Proteome of untreated Bacteroides uniformis type strain in mGAM [1-384 of 1921]

The gut commensal Bacteroides uniformis, type strain, was grown anaerobically in mGAM medium to mid-exponential phase without drug. These cultures were the controls of a drug-exposure experiment, and whole-cell protein was quantified with isobaric tags.

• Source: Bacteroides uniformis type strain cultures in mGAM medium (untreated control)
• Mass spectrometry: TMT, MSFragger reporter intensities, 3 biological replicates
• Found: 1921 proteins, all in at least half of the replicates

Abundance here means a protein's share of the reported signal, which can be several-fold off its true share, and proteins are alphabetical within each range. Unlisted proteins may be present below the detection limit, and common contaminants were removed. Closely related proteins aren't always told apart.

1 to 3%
• BACUNI_00914, Cell surface protein [A7V029]
• BACUNI_04059, Tetratricopeptide repeat protein [A7V8Y8]
• fba, Fructose-1,6-bisphosphate aldolase, class II [A7V1M9]
• fusA, Elongation factor G [A7UZT3]
• gap, Glyceraldehyde-3-phosphate dehydrogenase [A7V749]
• pckA, Phosphoenolpyruvate carboxykinase (ATP) [A7V8W4]
• rpsD, 30S ribosomal protein S4 [A7UZQ5]
• tuf, Elongation factor Tu [A7UZU5]

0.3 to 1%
• alaS, Alanine--tRNA ligase [A7V7V7]
• atpA, ATP synthase subunit alpha [A7V598]
• BACUNI_00852, Cell surface protein [A7UZW7]
• BACUNI_01121, HTH araC/xylS-type domain-containing protein [A7V0N5]
• BACUNI_01209, TonB-linked outer membrane protein, SusC/RagA family [A7V0X4]
• BACUNI_01211, SusD family protein [A7V0X5]
• BACUNI_01476, Glycoside hydrolase family 97 protein [A7V1N8]
• BACUNI_01741, Vitamin B12-dependent ribonucleotide reductase [A7V2F0]
• BACUNI_02047, DUF3869 domain-containing protein [A7V3A3]
• BACUNI_02048, OmpA family protein [A7V3A4]
• BACUNI_02190, TonB-dependent receptor [A7V3P1]
• BACUNI_03025, OmpA family protein [A7V614]
• BACUNI_03592, Enoyl-[acyl-carrier-protein] reductase [A7V7M7]
• BACUNI_03773, Fumarate hydratase class I [A7V856]
• BACUNI_04578, Surface protein [A7VAE7]
• BACUNI_04636, NifU homolog involved in Fe-S cluster formation [A7VAK5]
• BACUNI_04637, GGGtGRT protein [A7VAK6]
• BACUNI_04684, Peptidylprolyl isomerase [A7VAQ2]
• BACUNI_04687, Tetratricopeptide repeat protein [A7VAQ5]
• BACUNI_04716, Putative ribosomal protein S1 [A7VAT4]
• carB, carbamoyl-phosphate synthase (glutamine-hydrolyzing) [A7V620]
• eno, Enolase [A7V1P4]
• fabG, 3-oxoacyl-[acyl-carrier-protein] reductase [A7V4D9]
• glgP, Alpha-glucan phosphorylase [A7V2M0]
• groL, Chaperonin GroEL [A7V0Q0]
• guaB, Inosine-5'-monophosphate dehydrogenase [A7V607]
• mdh, Malate dehydrogenase [A7V6B9]
• nifJ, Pyruvate synthase [A7V0S9]
• pfp, Pyrophosphate--fructose 6-phosphate 1-phosphotransferase [A7V1F3]
• pgi, Glucose-6-phosphate isomerase [A7V2B2]
• pgk, Phosphoglycerate kinase [A7V0Y9]
• pnp, Polyribonucleotide nucleotidyltransferase [A7UYB8]
• rbr, Rubrerythrin [A7UYV8]
• rplA, 50S ribosomal protein L1 [A7UZU1]
• rplB, 50S ribosomal protein L2 [A7UZS8]
• rplC, 50S ribosomal protein L3 [A7UZT1]
• rplD, 50S ribosomal protein L4 [A7UZT0]
• rplE, 50S ribosomal protein L5 [A7UZR8]
• rplF, 50S ribosomal protein L6 [A7UZR5]
• rplI, 50S ribosomal protein L9 [A7V6Z7]
• rplL, 50S ribosomal protein L7/L12 [A7UZT9]
• rplN, 50S ribosomal protein L14 [A7UZS0]
• rplO, 50S ribosomal protein L15 [A7UZR1]
• rplP, 50S ribosomal protein L16 [A7UZS3]
• rplQ, 50S ribosomal protein L17 [A7UZQ3]
• rplT, 50S ribosomal protein L20 [A7V3B2]
• rplX, 50S ribosomal protein L24 [A7UZR9]
• rpoA, DNA-directed RNA polymerase subunit alpha [A7UZQ4]
• rpoB, DNA-directed RNA polymerase subunit beta [A7UZT8]
• rpoC, DNA-directed RNA polymerase subunit beta' [A7UZT7]
• rpsB, 30S ribosomal protein S2 [A7V630]
• rpsC, 30S ribosomal protein S3 [A7UZS4]
• rpsE, 30S ribosomal protein S5 [A7UZR3]
• rpsG, 30S ribosomal protein S7 [A7UZT4]
• rpsJ, 30S ribosomal protein S10 [A7UZT2]
• rpsK, 30S ribosomal protein S11 [A7UZQ6]
• rpsL, 30S ribosomal protein S12 [A7UZT5]
• rpsM, 30S ribosomal protein S13 [A7UZQ7]
• rpsP, 30S ribosomal protein S16 [A7V2N1]
• rpsQ, 30S ribosomal protein S17 [A7UZS1]
• rpsR, 30S ribosomal protein S18 [A7V6Z6]
• rpsS, 30S ribosomal protein S19 [A7UZS7]
• sdhA, Succinate dehydrogenase or fumarate reductase, flavoprotein subunit [A7V970]
• secD, Multifunctional fusion protein [A7V8T3]
• tig, Trigger factor [A7V602]
• tsf, Elongation factor Ts [A7V631]

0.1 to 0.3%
• ackA, Acetate kinase [A7UY43]
• adk, Adenylate kinase [A7V794]
• asnS, Asparagine--tRNA ligase [A7V625]
• aspS, Aspartate--tRNA ligase [A7V386]
• atpD, ATP synthase subunit beta [A7V5A5]
• BACUNI_00050, TonB-linked outer membrane protein, SusC/RagA family [A7UXN2]
• BACUNI_00141, Aminotransferase [A7UXX1]
• BACUNI_00222, TldD/PmbA family protein [A7UY51]
• BACUNI_00400, ROK family protein [A7UYM8]
• BACUNI_00411, Lactate/malate dehydrogenase, NAD binding domain protein [A7UYN9]
• BACUNI_00447, Outer membrane protein [A7UYS1]
• BACUNI_01009, Efflux transporter, RND family, MFP subunit [A7V0C4]
• BACUNI_01144, Acyl-CoA dehydrogenase, C-terminal domain protein [A7V0Q8]
• BACUNI_01147, Electron transfer flavoprotein domain protein [A7V0R1]
• BACUNI_01153, TonB-linked outer membrane protein, SusC/RagA family [A7V0R7]
• BACUNI_01154, SusD family protein [A7V0R8]
• BACUNI_01159, Glycosyl hydrolase family 32 [A7V0S3]
• BACUNI_01205, Glycosyl hydrolase family 2, sugar binding domain protein [A7V0W9]
• BACUNI_01212, SusE outer membrane protein domain-containing protein [A7V0X6]
• BACUNI_01277, Histone H1 [A7V139]
• BACUNI_01365, Transketolase, thiamine diphosphate binding domain protein [A7V1C7]
• BACUNI_01423, Dipeptidyl-peptidase [A7V1I5]
• BACUNI_01424, Dipeptidyl-peptidase [A7V1I6]
• BACUNI_01450, Inositol-3-phosphate synthase [A7V1L2]
• BACUNI_01459, Carboxyl transferase domain protein [A7V1M1]
• BACUNI_01464, Alpha amylase, catalytic domain protein [A7V1M6]
• BACUNI_01568, Phosphate acetyl/butyryl transferase [A7V1X9]
• BACUNI_01577, Putative TIGR00255 family protein [A7V1Y8]
• BACUNI_01599, TonB-linked outer membrane protein, SusC/RagA family [A7V210]
• BACUNI_01655, Biopolymer transporter ExbD [A7V266]
• BACUNI_01658, Transporter, MotA/TolQ/ExbB proton channel family protein [A7V269]
• BACUNI_01664, TonB-dependent receptor [A7V274]
• BACUNI_01685, DUF4925 domain-containing protein [A7V295]
• BACUNI_01742, 4-alpha-glucanotransferase [A7V2F1]
• BACUNI_01806, ATP synthase alpha/beta family, nucleotide-binding domain protein [A7V2L5]
• BACUNI_01822, Antioxidant, AhpC/TSA family [A7V2N0]
• BACUNI_01984, ATPase family associated with various cellular activities (AAA) [A7V342]
• BACUNI_01995, Tetratricopeptide repeat protein [A7V353]
• BACUNI_01999, ATPase/histidine kinase/DNA gyrase B/HSP90 domain protein [A7V357]
• BACUNI_02019, Putative zinc ribbon domain protein [A7V375]
• BACUNI_02038, OmpA-like domain-containing protein [A7V394]
• BACUNI_02071, Polysaccharide biosynthesis/export protein [A7V3C6]
• BACUNI_02087, ABC transporter, ATP-binding protein [A7V3E2]
• BACUNI_02175, OmpA family protein [A7V3M7]
• BACUNI_02191, DUF5017 domain-containing protein [A7V3P2]
• BACUNI_02252, UDP-N-acetylglucosamine 2-epimerase [A7V3V3]
• BACUNI_02328, Superoxide dismutase [A7V429]
• BACUNI_02350, Chromosome segregation protein SMC [A7V449]
• BACUNI_02410, Peptidase family M13 [A7V4A8]
• BACUNI_02428, Nucleotidyltransferase [A7V4C6]
• BACUNI_02435, Peptidyl-prolyl cis-trans isomerase [A7V4D3]
• BACUNI_02628, Peptidase M16 inactive domain protein [A7V4X0]
• BACUNI_02909, Carboxyl transferase domain protein [A7V5P9]
• BACUNI_02914, DUF4374 domain-containing protein [A7V5Q4]
• BACUNI_03037, Pseudouridine synthase [A7V624]
• BACUNI_03651, DUF349 domain-containing protein [A7V7T6]
• BACUNI_03778, TonB-linked outer membrane protein, SusC/RagA family [A7V861]
• BACUNI_03783, TonB-linked outer membrane protein, SusC/RagA family [A7V866]
• BACUNI_03826, TonB-linked outer membrane protein, SusC/RagA family [A7V8A8]
• BACUNI_03827, SusD family protein [A7V8A9]
• BACUNI_03829, Glycosyl hydrolase family 3 N-terminal domain protein [A7V8B1]
• BACUNI_04023, 2-oxoacid:acceptor oxidoreductase, alpha subunit [A7V8V2]
• BACUNI_04098, Peptidyl-prolyl cis-trans isomerase [A7V927]
• BACUNI_04144, Succinate dehydrogenase/fumarate reductase iron-sulfur subunit [A7V971]
• BACUNI_04275, Phosphoglucomutase/phosphomannomutase, alpha/beta/alpha domain II [A7V9K0]
• BACUNI_04280, Glutamate decarboxylase [A7V9K5]
• BACUNI_04368, Dihydroorotate dehydrogenase 2 [A7V9U2]
• BACUNI_04393, Aspartokinase [A7V9W7]
• BACUNI_04603, DUF5606 domain-containing protein [A7VAH2]
• clpB, Chaperone protein ClpB [A7VAH1]
• dnaK, Chaperone protein DnaK [A7VAF1]
• efp, Elongation factor P [A7UYT5]
• fabZ, Multifunctional fusion protein [A7V7B2]
• ffh, Signal recognition particle protein [A7VA41]
• galE, UDP-glucose 4-epimerase [A7V5A7]
• galK, Galactokinase [A7V1B7]
• gdh, Glutamate dehydrogenase [A7V203]
• gdhA, Glutamate dehydrogenase [A7V1Y1]
• glyA, Serine hydroxymethyltransferase [A7V585]
• glyS, Glycine--tRNA ligase [A7UY95]
• gpmI, 2,3-bisphosphoglycerate-independent phosphoglycerate mutase [A7V8G5]
• gyrA, DNA gyrase subunit A [A7V354]
• gyrB, DNA gyrase subunit B [A7V8G3]
• hemD, Uroporphyrinogen-III synthase [A7V9D6]
• hisS, Histidine--tRNA ligase [A7V0P5]
• hup, DNA-binding protein HU [A7V1K5]
• ileS, Isoleucine--tRNA ligase [A7UZF4]
• ilvD, Dihydroxy-acid dehydratase [A7V290]
• ilvE, branched-chain-amino-acid transaminase [A7V6A3]
• infB, Translation initiation factor IF-2 [A7UYA3]
• kbl, 2-amino-3-ketobutyrate coenzyme A ligase [A7V9W4]
• lpxA, Acyl-[acyl-carrier-protein]-UDP-N-acetylglucosamine O-acyltransferase [A7V7B3]
• LYS1, Saccharopine dehydrogenase [A7VAF8]
• lysS, Lysine--tRNA ligase [A7V2B0]
• nqrA, Na(+)-translocating NADH-quinone reductase subunit A [A7V405]
• nqrF, Na(+)-translocating NADH-quinone reductase subunit F [A7V410]
• nusA, Transcription termination/antitermination protein NusA [A7UYA2]
• panC, Pantothenate synthetase [A7V734]
• pdxB, 4-phosphoerythronate dehydrogenase [A7V3P6]
• pfkA, ATP-dependent 6-phosphofructokinase [A7V277]
• pflB, Formate acetyltransferase [A7VA97]
• pheT, Phenylalanine--tRNA ligase beta subunit [A7V3X6]
• ppdK, Pyruvate, phosphate dikinase [A7V426]
• proS, Proline--tRNA ligase [A7V5G2]
• prs, ribose-phosphate diphosphokinase [A7V570]
• pta, phosphate acetyltransferase [A7UY44]
• pulA, Pullulanase, type I [A7V101]
• purA, Adenylosuccinate synthetase [A7V0N9]
• purC, Phosphoribosylaminoimidazole-succinocarboxamide synthase [A7V7A0]
• purH, Bifunctional purine biosynthesis protein PurH [A7V4A6]
• purL, Phosphoribosylformylglycinamidine synthase [A7V0U6]
• pyk, Pyruvate kinase [A7V8Y5]
• pyrG, CTP synthase [A7V5B8]
• queA, S-adenosylmethionine:tRNA ribosyltransferase-isomerase [A7UYZ5]
• recA, Protein RecA [A7VAG0]
• rho, Transcription termination factor Rho [A7VA38]
• rnr, Ribonuclease R [A7V988]
• rny, Ribonuclease Y [A7V116]
• rplK, 50S ribosomal protein L11 [A7UZU2]
• rplM, 50S ribosomal protein L13 [A7V628]
• rplR, 50S ribosomal protein L18 [A7UZR4]
• rplS, 50S ribosomal protein L19 [A7UYM5]
• rplU, 50S ribosomal protein L21 [A7V4Z3]
• rplV, 50S ribosomal protein L22 [A7UZS5]
• rplW, 50S ribosomal protein L23 [A7UZS9]
• rplY, 50S ribosomal protein L25 [A7VAH8]
• rpmA, 50S ribosomal protein L27 [A7V4Z4]
• rpmB, 50S ribosomal protein L28 [A7V335]
• rpmD, 50S ribosomal protein L30 [A7UZR2]
• rpmE2, 50S ribosomal protein L31 type B [A7V1N1]
• rpmG, 50S ribosomal protein L33 [A7V336]
• rpmI, 50S ribosomal protein L35 [A7V3B1]
• rprY, Transcriptional regulatory protein RprY [A7V6Z1]
• rpsF, 30S ribosomal protein S6 [A7V6Z5]
• rpsH, 30S ribosomal protein S8 [A7UZR6]
• rpsI, 30S ribosomal protein S9 [A7V629]
• rpsO, 30S ribosomal protein S15 [A7V8W8]
• secA, Protein translocase subunit SecA [A7VAR1]
• secY, Protein translocase subunit SecY [A7UZR0]
• thrS, Threonine--tRNA ligase [A7V3A9]
• tpiA, Triosephosphate isomerase [A7V6P4]
• tpx, Thiol peroxidase [A7V9R5]
• typA, 50S ribosomal subunit assembly factor BipA [A7V8W7]
• tyrS, Tyrosine--tRNA ligase [A7V9D2]
• valS, Valine--tRNA ligase [A7VAS6]
• zwf, Glucose-6-phosphate 1-dehydrogenase [A7V3L1]

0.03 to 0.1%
• accC, Biotin carboxylase [A7V5Q1]
• alr, Alanine racemase [A7V7P4]
• argS, Arginine--tRNA ligase [A7V8S6]
• asd, Aspartate-semialdehyde dehydrogenase [A7UY63]
• BACUNI_00051, RagB/SusD family nutrient uptake outer membrane protein [A7UXN3]
• BACUNI_00149, DUF5125 domain-containing protein [A7UXX9]
• BACUNI_00152, TonB-linked outer membrane protein, SusC/RagA family [A7UXY2]
• BACUNI_00213, Alkaline phosphatase family protein [A7UY42]
• BACUNI_00223, Tat pathway signal sequence domain protein [A7UY52]
• BACUNI_00291, Antioxidant, AhpC/TSA family [A7UYC0]
• BACUNI_00337, Outer membrane protein beta-barrel domain-containing protein [A7UYG5]
• BACUNI_00349, Surface protein [A7UYH7]
• BACUNI_00391, Outer membrane protein beta-barrel domain-containing protein [A7UYL9]
• BACUNI_00425, argininosuccinate synthase [A7UYQ1]
• BACUNI_00443, DUF6242 domain-containing protein [A7UYR7]
• BACUNI_00511, Succinate CoA transferase [A7UYY5]
• BACUNI_00662, Metallo-beta-lactamase domain protein [A7UZD5]
• BACUNI_00904, DUF4988 domain-containing protein [A7V019]
• BACUNI_00952, Tat pathway signal sequence domain protein [A7V067]
• BACUNI_01010, RND transporter, HAE1 family [A7V0C5]
• BACUNI_01042, Glycosyl hydrolase family 3 N-terminal domain protein [A7V0F7]
• BACUNI_01150, Aminopeptidase [A7V0R4]
• BACUNI_01162, Kinase, PfkB family [A7V0S6]
• BACUNI_01231, TonB-linked outer membrane protein, SusC/RagA family [A7V0Z5]
• BACUNI_01251, Outer membrane protein [A7V114]
• BACUNI_01273, Uncharacterized protein [A7V135]
• BACUNI_01345, Sporulation and cell division repeat protein [A7V1A7]
• BACUNI_01369, Pyruvate flavodoxin/ferredoxin oxidoreductase, thiamine diP-binding domain protein [A7V1D1]
• BACUNI_01371, Thiamine pyrophosphate enzyme, C-terminal TPP binding domain protein [A7V1D3]
• BACUNI_01379, Rubredoxin [A7V1E1]
• BACUNI_01386, Vitellogenin II [A7V1E8]
• BACUNI_01404, Putative glucosamine-6-phosphate deaminase [A7V1G6]
• BACUNI_01444, S1 RNA binding domain protein [A7V1K6]
• BACUNI_01460, LTD domain-containing protein [A7V1M2]
• BACUNI_01557, YtxH domain-containing protein [A7V1W8]
• BACUNI_01566, O-acetylhomoserine aminocarboxypropyltransferase/cysteine synthase [A7V1X7]
• BACUNI_01586, Meso-diaminopimelate D-dehydrogenase [A7V1Z7]
• BACUNI_01683, Peptidyl-prolyl cis-trans isomerase [A7V293]
• BACUNI_01693, Methylmalonyl-CoA mutase [A7V2A3]
• BACUNI_01811, Starch synthase [A7V2L9]
• BACUNI_01921, Class II glutamine amidotransferase [A7V2X9]
• BACUNI_01979, DUF4295 domain-containing protein [A7V337]
• BACUNI_01990, Protein BatD [A7V348]
• BACUNI_01997, ATPase family associated with various cellular activities (AAA) [A7V355]
• BACUNI_02032, Putative 8-amino-7-oxononanoate synthase [A7V389]
• BACUNI_02059, Indolepyruvate oxidoreductase subunit IorA [A7V3B5]
• BACUNI_02090, Tex-like protein N-terminal domain protein [A7V3E5]
• BACUNI_02096, TonB-dependent receptor plug domain protein [A7V3F1]
• BACUNI_02235, Polysaccharide biosynthesis protein [A7V3T6]
• BACUNI_02239, SAF domain protein [A7V3U0]
• BACUNI_02245, Uncharacterized protein [A7V3U6]
• BACUNI_02247, Uncharacterized protein [A7V3U8]
• BACUNI_02253, Nucleotide sugar dehydrogenase [A7V3V4]
• BACUNI_02276, Probable transcriptional regulatory protein BACUNI_02276 [A7V3X7]
• BACUNI_02285, Uncharacterized protein [A7V3Y6]
• BACUNI_02294, Peptidase M16 inactive domain protein [A7V3Z5]
• BACUNI_02336, TonB-linked outer membrane protein, SusC/RagA family [A7V435]
• BACUNI_02382, Homoserine dehydrogenase [A7V480]
• BACUNI_02399, PSP1 C-terminal domain protein [A7V497]
• BACUNI_02411, ABC transporter, ATP-binding protein [A7V4A9]
• BACUNI_02439, Peptidase, S9A/B/C family, catalytic domain protein [A7V4D7]
• BACUNI_02571, Galactowaldenase [A7V4R3]
• BACUNI_02644, TonB-linked outer membrane protein, SusC/RagA family [A7V4Y6]
• BACUNI_02735, peptidoglycan glycosyltransferase [A7V575]
• BACUNI_02792, Galactowaldenase [A7V5D3]
• BACUNI_03010, RRM domain-containing protein [A7V5Z9]
• BACUNI_03073, Ser/Thr phosphatase family protein [A7V660]
• BACUNI_03120, TonB-dependent receptor [A7V6A7]
• BACUNI_03129, Auxiliary transport protein, membrane fusion protein (MFP) family protein [A7V6B6]
• BACUNI_03130, Outer membrane efflux protein [A7V6B7]
• BACUNI_03133, Tricorn protease homolog [A7V6C0]
• BACUNI_03265, Putative 3-deoxy-7-phosphoheptulonate synthase [A7V6Q2]
• BACUNI_03352, Tetracycline resistance protein TetQ [A7V6Y9]
• BACUNI_03398, Starch synthase catalytic domain protein [A7V735]
• BACUNI_03399, DUF4270 domain-containing protein [A7V736]
• BACUNI_03422, Tetratricopeptide repeat protein [A7V759]
• BACUNI_03472, phosphoribosylformylglycinamidine cyclo-ligase [A7V7A7]
• BACUNI_03587, Peptidase, S9A/B/C family, catalytic domain protein [A7V7M2]
• BACUNI_03676, Uncharacterized protein [A7V7W1]
• BACUNI_03725, TrkA C-terminal domain protein [A7V808]
• BACUNI_03774, DUF4954 family protein [A7V857]
• BACUNI_03875, YqeY-like protein [A7V8F7]
• BACUNI_03977, Peptidase, S41 family [A7V8Q8]
• BACUNI_03992, Tetratricopeptide repeat protein [A7V8S2]
• BACUNI_03993, TonB-dependent receptor [A7V8S3]
• BACUNI_04002, Peptidase family M3 [A7V8T2]
• BACUNI_04027, TonB-linked outer membrane protein, SusC/RagA family [A7V8V6]
• BACUNI_04165, THUMP domain protein [A7V992]
• BACUNI_04276, Dipeptidase [A7V9K1]
• BACUNI_04321, Sigma-70 region 2 [A7V9P6]
• BACUNI_04369, Polysaccharide biosynthesis protein [A7V9U3]
• BACUNI_04375, Tetratricopeptide repeat protein [A7V9U9]
• BACUNI_04379, Exonuclease [A7V9V3]
• BACUNI_04550, Putative beta-lactamase-inhibitor-like PepSY-like domain-containing protein [A7VAB9]
• BACUNI_04587, META domain protein [A7VAF6]
• BACUNI_04629, Lipoprotein [A7VAJ8]
• BACUNI_04682, DUF4837 family protein [A7VAQ0]
• cbiK, Cobalt chelatase (CbiK) [A7V5Q5]
• clpX, ATP-dependent Clp protease ATP-binding subunit ClpX [A7V605]
• cysK, Cysteine synthase [A7V990]
• cysN, Sulfate adenylyltransferase subunit 1 [A7V1A1]
• der [A7V5Z5]
• dnaN, Beta sliding clamp [A7V9V4]
• etfA, Electron transfer flavoprotein FAD-binding domain protein [A7V0R0]
• ettA, Energy-dependent translational throttle protein EttA [A7V3N9]
• fabD, Malonyl CoA-acyl carrier protein transacylase [A7UZG8]
• folD, Bifunctional protein FolD [A7VA42]
• frr, Ribosome-recycling factor [A7V847]
• ftnA, Ferritin [A7V9W5]
• ftsH, ATP-dependent zinc metalloprotease FtsH [A7V7U1]
• ftsZ, Cell division protein FtsZ [A7V8F6]
• glmM, Phosphoglucosamine mutase [A7V6T5]
• glnS, glutamine--tRNA ligase [A7V9R2]
• gltA, Glutamate synthase (NADPH), homotetrameric [A7V731]
• gltX, Glutamate--tRNA ligase [A7UZV3]
• gnd, 6-phosphogluconate dehydrogenase, decarboxylating [A7V3L0]
• groS, Co-chaperonin GroES [A7V0P9]
• guaA, GMP synthase [glutamine-hydrolyzing] [A7V745]
• hflX [A7V858]
• ilvC, Acetohydroxy-acid isomeroreductase [A7V286]
• infC, Translation initiation factor IF-3 [A7V3B0]
• ispG, 4-hydroxy-3-methylbut-2-en-1-yl diphosphate synthase (flavodoxin) [A7V8N3]
• leuS, Leucine--tRNA ligase [A7UYU2]
• ligA, DNA ligase [A7V360]
• lon, Lon protease [A7UZB7]
• lysA, Diaminopimelate decarboxylase [A7V9W6]
• manA, Mannose-6-phosphate isomerase, class I [A7V1B4]
• metG, Methionine--tRNA ligase [A7V915]
• metK, S-adenosylmethionine synthase [A7UYZ8]
• miaB, tRNA-2-methylthio-N(6)-dimethylallyladenosine synthase [A7UYY7]
• mreB, Cell shape-determining protein MreB [A7V4A5]
• murD, UDP-N-acetylmuramoylalanine--D-glutamate ligase [A7V8F0]
• nagB, Glucosamine-6-phosphate deaminase [A7V7L4]
• nrdD, Anaerobic ribonucleoside-triphosphate reductase [A7V2M7]
• nusB, Transcription antitermination factor NusB [A7VAH6]
• pdxA, 4-hydroxythreonine-4-phosphate dehydrogenase [A7VAP9]
• pepD, Xaa-His dipeptidase [A7V112]
• pepT, Peptidase T [A7V1N4]
• pheS, Phenylalanine--tRNA ligase alpha subunit [A7V0Z2]
• purB, Adenylosuccinate lyase [A7V622]
• purD, Phosphoribosylamine--glycine ligase [A7V994]
• purT, Formate-dependent phosphoribosylglycinamide formyltransferase [A7V328]
• pyrD, Dihydroorotate dehydrogenase [A7V362]
• pyrF, Orotidine 5'-phosphate decarboxylase [A7V7A9]
• pyrH, Uridylate kinase [A7V846]
• recQ, DNA helicase [A7V606]
• rfbC, dTDP-4-dehydrorhamnose 3,5-epimerase [A7UZC6]
• ribB, Riboflavin biosynthesis protein RibBA [A7UXX0]
• rplJ, 50S ribosomal protein L10 [A7UZU0]
• rpmH, 50S ribosomal protein L34 [A7UYT4]
• rpsT, 30S ribosomal protein S20 [A7V8G2]
• serC, Phosphoserine aminotransferase [A7V3P5]
• serS, serine--tRNA ligase [A7V4Z5]
• speA, Biosynthetic arginine decarboxylase [A7V056]
• sufB, FeS assembly protein SufB [A7UYA5]
• sufC, FeS assembly ATPase SufC [A7UYA6]
• tal, Probable transaldolase [A7V103]
• topA, DNA topoisomerase 1 [A7V8S5]
• trpS, tryptophan--tRNA ligase [A7V615]
• trxA, Thioredoxin [A7V1I7]
• xylA, Xylose isomerase [A7UZG5]
• yaeT, Outer membrane protein assembly complex, YaeT protein [A7UYR9]
• yajC, Preprotein translocase, YajC subunit [A7VAH5]
• yidC, Membrane protein insertase YidC [A7V5B9]

Glyceraldehyde-3-phosphate dehydrogenase, phosphoenolpyruvate carboxykinase, elongation factors, GroEL and many ribosomal proteins dominate, as expected for growing anaerobic bacteria. Values are each protein's share of the total reporter signal, not absolute amounts.